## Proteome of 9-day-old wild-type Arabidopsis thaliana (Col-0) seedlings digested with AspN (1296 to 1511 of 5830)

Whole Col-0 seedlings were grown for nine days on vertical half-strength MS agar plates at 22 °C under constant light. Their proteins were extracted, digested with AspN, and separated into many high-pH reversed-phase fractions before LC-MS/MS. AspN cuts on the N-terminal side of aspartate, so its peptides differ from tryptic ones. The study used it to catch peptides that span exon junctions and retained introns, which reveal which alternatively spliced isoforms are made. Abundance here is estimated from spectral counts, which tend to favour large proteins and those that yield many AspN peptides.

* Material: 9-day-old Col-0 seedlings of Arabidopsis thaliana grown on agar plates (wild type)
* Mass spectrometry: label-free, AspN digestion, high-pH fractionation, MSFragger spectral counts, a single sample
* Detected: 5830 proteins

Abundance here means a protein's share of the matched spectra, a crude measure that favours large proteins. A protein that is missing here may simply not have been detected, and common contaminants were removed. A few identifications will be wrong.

1296. DJA5, DNA J protein A5: 0.019%
1297. At5g19440, NAD-dependent epimerase/dehydratase domain-containing protein: 0.019%
1298. HSP70-4, Heat shock 70 kDa protein 4: 0.019%
1299. SPT16, FACT complex subunit SPT16: 0.019%
1300. CSN1, COP9 signalosome complex subunit 1: 0.019%
1301. At3g28270, UPF0496 protein At3g28270: 0.019%
1302. UEV1C, Ubiquitin-conjugating enzyme E2 variant 1C: 0.019%
1303. At5g61970, Signal recognition particle subunit SRP68: 0.019%
1304. BETAA-AD, Beta-adaptin-like protein A: 0.019%
1305. MTB, N6-adenosine-methyltransferase non-catalytic subunit MTB: 0.019%
1306. AED3, Aspartyl protease AED3: 0.019%
1307. NIFU2, NifU-like protein 2, chloroplastic: 0.019%
1308. HMGS, Hydroxymethylglutaryl-CoA synthase: 0.019%
1309. NFD3, Small ribosomal subunit protein uS11m: 0.019%
1310. G6PD6, Glucose-6-phosphate 1-dehydrogenase 6, cytoplasmic: 0.019%
1311. At1g44820, At1g44820: 0.018%
1312. AGO1, Protein argonaute 1: 0.018%
1313. RPI3, Probable ribose-5-phosphate isomerase 3, chloroplastic: 0.018%
1314. GAL1, Galactokinase: 0.018%
1315. SCPL34, Serine carboxypeptidase-like 34: 0.018%
1316. UGT80A2, Sterol 3-beta-glucosyltransferase UGT80A2: 0.018%
1317. At3g08030, Uncharacterized protein At3g08030: 0.018%
1318. ASK21, SKP1-like protein 21: 0.018%
1319. ECT5, evolutionarily conserved C-terminal region 5: 0.018%
1320. At1g14710, (thale cress) hypothetical protein: 0.018%
1321. CHLI2, Magnesium-chelatase subunit ChlI-2, chloroplastic: 0.018%
1322. RD2, RESPONSIVE TO DESICCATION 2: 0.018%
1323. HEME2, Uroporphyrinogen decarboxylase 2, chloroplastic: 0.018%
1324. At4g08960, Serine/threonine-protein phosphatase 2A activator: 0.018%
1325. RPS7A, Small ribosomal subunit protein eS7z: 0.018%
1326. RPS25B, Small ribosomal subunit protein eS25y: 0.018%
1327. PABN3, Polyadenylate-binding protein 3: 0.018%
1328. MAP2B, Methionine aminopeptidase 2B: 0.018%
1329. At5g04420, Acyl-CoA-binding domain-containing protein: 0.018%
1330. ADH2, Alcohol dehydrogenase class-3: 0.018%
1331. At5g62550, Microtubule-associated futsch-like protein: 0.018%
1332. SH3P3, SH3 domain-containing protein 3: 0.018%
1333. BGLU21, Beta-glucosidase 21: 0.018%
1334. VPS9A, Vacuolar protein sorting-associated protein 9A: 0.018%
1335. KEU, SNARE-interacting protein KEULE: 0.018%
1336. TFCB, Tubulin-folding cofactor B: 0.018%
1337. CPN60B4, Chaperonin 60 subunit beta 4, chloroplastic: 0.018%
1338. VHA-B2, V-type proton ATPase subunit B2: 0.018%
1339. RHIP1, RGS1-HXK1-interacting protein 1: 0.018%
1340. FKBP53, Peptidyl-prolyl cis-trans isomerase FKBP53: 0.018%
1341. VLN3, Villin-3: 0.018%
1342. OEP24B, Outer envelope pore protein 24B, chloroplastic: 0.018%
1343. At1g78820, EP1-like glycoprotein 1: 0.018%
1344. ABCI6, ABC transporter I family member 6, chloroplastic: 0.018%
1345. ATR2, NADPH--cytochrome P450 reductase 2: 0.018%
1346. CYP26-2, Peptidyl-prolyl cis-trans isomerase CYP26-2, chloroplastic: 0.018%
1347. ECR, Very-long-chain enoyl-CoA reductase: 0.018%
1348. EBP2, Probable rRNA-processing protein EBP2 homolog: 0.018%
1349. At5g14590, Isocitrate dehydrogenase [NADP], chloroplastic/mitochondrial: 0.018%
1350. At2g34970, Translation initiation factor eIF2B subunit epsilon: 0.018%
1351. PRS5, Ribose-phosphate pyrophosphokinase 5, chloroplastic: 0.018%
1352. At5g13980, Probable alpha-mannosidase At5g13980: 0.018%
1353. CP24, light harvesting complex photosystem II subunit 6: 0.018%
1354. KAT1, 3-ketoacyl-CoA thiolase 1, peroxisomal: 0.018%
1355. At4g18030, Probable methyltransferase PMT14: 0.018%
1356. SLY1, SEC1 family transport protein SLY1: 0.018%
1357. FIB1, rRNA 2'-O-methyltransferase fibrillarin 1: 0.018%
1358. RBP47A, Polyadenylate-binding protein RBP47A: 0.018%
1359. JAL35, Jacalin-related lectin 35: 0.018%
1360. HIL1, HEAT INDUCIBLE LIPASE1: 0.018%
1361. CLC2, Clathrin light chain 2: 0.018%
1362. IRR, IMMUNOREGULATORY RNA-BINDING PROTEIN: 0.018%
1363. BGLU44, Beta-glucosidase 44: 0.018%
1364. AKR4C10, Aldo-keto reductase family 4 member C10: 0.018%
1365. FIPS5, FIP1[V]-like protein: 0.018%
1366. SBP2, Selenium-binding protein 2: 0.018%
1367. At4g32285, Probable clathrin assembly protein At4g32285: 0.018%
1368. NDPK3, Nucleoside diphosphate kinase III, chloroplastic/mitochondrial: 0.018%
1369. URH1, Uridine nucleosidase 1: 0.018%
1370. PRP8A, Pre-mRNA-processing-splicing factor 8A: 0.018%
1371. At2g34460, Uncharacterized protein At2g34460, chloroplastic: 0.018%
1372. FTIP4, FT-interacting protein 4: 0.018%
1373. FTSH9, ATP-dependent zinc metalloprotease FTSH 9, chloroplastic: 0.018%
1374. At3g29075, Glycine-rich protein: 0.018%
1375. At1g65030, At1g65030: 0.017%
1376. PAE12, Pectin acetylesterase 12: 0.017%
1377. NIG, NSP (nuclear shuttle protein)-interacting GTPase: 0.017%
1378. FTSH4, ATP-dependent zinc metalloprotease FTSH 4, mitochondrial: 0.017%
1379. STR16, Thiosulfate sulfurtransferase 16, chloroplastic: 0.017%
1380. BGLU26, Beta-glucosidase 26, peroxisomal: 0.017%
1381. GAUT8, Galacturonosyltransferase 8: 0.017%
1382. SCPL49, Serine carboxypeptidase-like 49: 0.017%
1383. RAD23C, Ubiquitin receptor RAD23c: 0.017%
1384. PER49, Peroxidase 49: 0.017%
1385. HSP70-2, Heat shock 70 kDa protein 2: 0.017%
1386. At2g21250, NAD(P)-linked oxidoreductase superfamily protein: 0.017%
1387. UREG, Urease accessory protein G: 0.017%
1388. XI-K, Myosin-17: 0.017%
1389. BSL2, Serine/threonine-protein phosphatase BSL2: 0.017%
1390. MSBP1, Membrane steroid-binding protein 1: 0.017%
1391. At1g77550, At1g77550: 0.017%
1392. SYNO, Asparagine--tRNA ligase, chloroplastic/mitochondrial: 0.017%
1393. EML3, Protein EMSY-LIKE 3: 0.017%
1394. RPL23AA, Large ribosomal subunit protein uL23z: 0.017%
1395. RPL4, Large ribosomal subunit protein uL4c: 0.017%
1396. USP, UDP-sugar pyrophosphorylase: 0.017%
1397. CID3, Polyadenylate-binding protein-interacting protein 3: 0.017%
1398. LSM7, Sm-like protein LSM7: 0.017%
1399. At3g07320, glucan endo-1,3-beta-D-glucosidase: 0.017%
1400. SEC13A, Protein transport protein SEC13 homolog A: 0.017%
1401. KIN13A, Kinesin-like protein KIN-13A: 0.017%
1402. UXS2, UDP-glucuronic acid decarboxylase 2: 0.017%
1403. At1g60070, AP-1 complex subunit gamma-2: 0.017%
1404. UBP2, Ubiquitin carboxyl-terminal hydrolase 2: 0.017%
1405. At1g05270, (thale cress) hypothetical protein: 0.017%
1406. ALPHA-ADR, AP-2 complex subunit alpha-1: 0.017%
1407. PAE11, Pectin acetylesterase 11: 0.017%
1408. SWI3C, SWI/SNF complex subunit SWI3C: 0.017%
1409. PCNA2, Proliferating cell nuclear antigen 2: 0.017%
1410. POLIA, DNA polymerase I A, chloroplastic/mitochondrial: 0.017%
1411. PRIN2, Protein PLASTID REDOX INSENSITIVE 2, chloroplastic: 0.017%
1412. SEOB, Protein SIEVE ELEMENT OCCLUSION B: 0.017%
1413. At1g60710, Probable aldo-keto reductase 4: 0.017%
1414. At3g26450, Major latex protein, putative: 0.017%
1415. APT3, Adenine phosphoribosyltransferase 3: 0.017%
1416. At1g05350, Ubiquitin-like modifier-activating enzyme 5: 0.017%
1417. TPR4, tetratricopeptide repeat 4: 0.017%
1418. At1g21080, At1g21080/T22I11_9: 0.017%
1419. OST48, Dolichyl-diphosphooligosaccharide--protein glycosyltransferase 48 kDa subunit: 0.017%
1420. NAGK, Acetylglutamate kinase, chloroplastic: 0.017%
1421. AMPD, AMP deaminase: 0.017%
1422. At5g56260, Putative 4-hydroxy-4-methyl-2-oxoglutarate aldolase 3: 0.017%
1423. RPT2, Root phototropism protein 2: 0.017%
1424. THA2, Probable low-specificity L-threonine aldolase 2: 0.017%
1425. HIR4, Hypersensitive-induced response protein 4: 0.017%
1426. At5g47430, E3 ubiquitin ligase PQT3-like: 0.017%
1427. AKHSDH2, Bifunctional aspartokinase/homoserine dehydrogenase 2, chloroplastic: 0.017%
1428. At4g27130, Protein translation factor SUI1 homolog 1: 0.017%
1429. PSAT1, Phosphoserine aminotransferase 1, chloroplastic: 0.017%
1430. BFA1, BIOGENESIS FACTOR REQUIRED FOR ATP SYNTHASE 1: 0.017%
1431. PATL2, Patellin-2: 0.017%
1432. VPS60-1, Vacuolar protein sorting-associated protein 60.1: 0.017%
1433. PSB33, PhotoSystem B protein 33, Light-harvesting-like 8: 0.017%
1434. At3g11560, Uncharacterized protein At3g11560: 0.017%
1435. LESV, Protein LIKE EARLY STARVATION, chloroplastic: 0.017%
1436. ABCB27, ABC transporter B family member 27: 0.017%
1437. CPK5, Calcium-dependent protein kinase 5: 0.017%
1438. GC5, Golgin candidate 5: 0.017%
1439. CCD1, Carotenoid 9,10(9',10')-cleavage dioxygenase 1: 0.017%
1440. PFP-ALPHA1, Pyrophosphate--fructose 6-phosphate 1-phosphotransferase subunit alpha 1: 0.017%
1441. At3g59780, Rhodanese/Cell cycle control phosphatase superfamily protein: 0.017%
1442. MTACP1, Acyl carrier protein 1, mitochondrial: 0.017%
1443. At4g32940, Vacuolar-processing enzyme gamma-isozyme: 0.017%
1444. GLYR1, Glyoxylate/succinic semialdehyde reductase 1: 0.017%
1445. VSR3, Vacuolar-sorting receptor 3: 0.017%
1446. AHA9, ATPase 9, plasma membrane-type: 0.017%
1447. RPS17C, Small ribosomal subunit protein eS17x: 0.017%
1448. CSY3, Citrate synthase 3, peroxisomal: 0.017%
1449. SHM2, Serine hydroxymethyltransferase 2, mitochondrial: 0.017%
1450. NOB1, RNA-binding NOB1-like protein: 0.017%
1451. At5g44310, Late embryogenesis abundant protein (LEA) family protein: 0.017%
1452. UNE6, LETHAL UNLESS CBC 7 A, unfertilized embryo sac 6: 0.017%
1453. GLB1, Nitrogen regulatory protein P-II homolog: 0.017%
1454. GMII, Alpha-mannosidase 2: 0.017%
1455. CLPR3, ATP-dependent Clp protease proteolytic subunit-related protein 3, chloroplastic: 0.017%
1456. RPL8A, Large ribosomal subunit protein uL2z: 0.017%
1457. BCHC2, BEACH domain-containing protein C2: 0.017%
1458. ACX4, Acyl-coenzyme A oxidase 4, peroxisomal: 0.017%
1459. PUR2, Phosphoribosylamine--glycine ligase, chloroplastic: 0.017%
1460. GGPPS1, Heterodimeric geranylgeranyl pyrophosphate synthase large subunit 1, chloroplastic: 0.017%
1461. PHOX4, Protein PHOX4: 0.016%
1462. At4g37920, Uncharacterized protein At4g37920: 0.016%
1463. PMK, Phosphomevalonate kinase, peroxisomal: 0.016%
1464. COQ6: 0.016%
1465. MMT1, Methionine S-methyltransferase: 0.016%
1466. SDR1, (+)-neomenthol dehydrogenase: 0.016%
1467. CIP7, COP1-interacting protein 7: 0.016%
1468. At4g23620, Ribosomal protein L25/Gln-tRNA synthetase, anti-codon-binding domain-containing protein: 0.016%
1469. At5g11580, Regulator of chromosome condensation (RCC1) family protein: 0.016%
1470. At5g03900, Uncharacterized protein At5g03900, chloroplastic: 0.016%
1471. At1g21440, At1g21440: 0.016%
1472. RH5, DEAD-box ATP-dependent RNA helicase 5: 0.016%
1473. At1g07990, Uncharacterized protein At1g07990: 0.016%
1474. PDH-E1 BETA, Pyruvate dehydrogenase E1 component subunit beta-2, chloroplastic: 0.016%
1475. At3g01160, Pre-rRNA-processing ESF1-like protein: 0.016%
1476. OMR1, Threonine dehydratase biosynthetic, chloroplastic: 0.016%
1477. MPK3, Mitogen-activated protein kinase 3: 0.016%
1478. RH26, DEAD-box ATP-dependent RNA helicase 26: 0.016%
1479. HSBP, Heat shock factor-binding protein: 0.016%
1480. DSP4, Phosphoglucan phosphatase DSP4, chloroplastic: 0.016%
1481. DTC, Mitochondrial dicarboxylate/tricarboxylate transporter DTC: 0.016%
1482. EIN2, Ethylene-insensitive protein 2: 0.016%
1483. CYP63, Peptidyl-prolyl cis-trans isomerase CYP63: 0.016%
1484. TIC56, Protein TIC 56, chloroplastic: 0.016%
1485. 4CL1, 4-coumarate--CoA ligase 1: 0.016%
1486. FAHD1, Oxaloacetate tautomerase FAHD1, mitochondrial: 0.016%
1487. CGR2, Probable pectin methylesterase CGR2: 0.016%
1488. At1g72410, COP1-interacting protein-like protein: 0.016%
1489. MPK6, Mitogen-activated protein kinase 6: 0.016%
1490. UBP24, Ubiquitin carboxyl-terminal hydrolase 24: 0.016%
1491. At1g06510, Uncharacterized protein: 0.016%
1492. ALS, Acetolactate synthase, chloroplastic: 0.016%
1493. At1g21660, AT1G21660 protein: 0.016%
1494. CDKA-1, Cyclin-dependent kinase A-1: 0.016%
1495. At5g65750, 2-oxoglutarate dehydrogenase, E1 component: 0.016%
1496. At1g61100, Disease resistance protein (TIR class): 0.016%
1497. FTSHI1, Probable inactive ATP-dependent zinc metalloprotease FTSHI 1, chloroplastic: 0.016%
1498. TOR1, Microtubule-associated protein TORTIFOLIA1: 0.016%
1499. ASB1, Anthranilate synthase beta subunit 1, chloroplastic: 0.016%
1500. XTH7, Probable xyloglucan endotransglucosylase/hydrolase protein 7: 0.016%
1501. RPN2B, 26S proteasome non-ATPase regulatory subunit 1 homolog B: 0.016%
1502. RPN12A, 26S proteasome non-ATPase regulatory subunit 8 homolog A: 0.016%
1503. At3g60450, Phosphoglycerate mutase family protein: 0.016%
1504. At1g29660, GDSL esterase/lipase At1g29660: 0.016%
1505. CBR1, NADH--cytochrome b5 reductase 1: 0.016%
1506. MAP65-2, 65-kDa microtubule-associated protein 2: 0.016%
1507. At3g08740, Elongation factor P (EF-P) family protein: 0.016%
1508. RPS24A, Small ribosomal subunit protein eS24z: 0.016%
1509. At1g15200, Pinin/SDK/MemA protein domain-containing protein: 0.016%
1510. CLPR1, ATP-dependent Clp protease proteolytic subunit-related protein 1, chloroplastic: 0.016%
1511. PIP2-1, Aquaporin PIP2-1: 0.016%